## TFB1M, rRNA adenine N(6)-methyltransferase in Sus scrofa

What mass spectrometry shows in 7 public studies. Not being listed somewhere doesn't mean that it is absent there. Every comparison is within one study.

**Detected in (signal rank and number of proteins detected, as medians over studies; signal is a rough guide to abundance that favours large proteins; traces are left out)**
  anterior pituitary cells | #1600 of 6400 (1 study)
  heart left ventricle | #1900 of 3500 (1 study)
  granulosa cells | #1800 of 3100 (1 study)
  left ventricle | #2700 of 5000 (1 study)
  right ventricle | #2800 of 5000 (1 study)
  pancreas | #3500 of 6500 (2 studies, 3000 to 4000)
  left atrium | #3300 of 5200 (1 study)
  right atrium | #3400 of 5200 (1 study)
  pancreatic ductal organoids | #4800 of 8300 (1 study)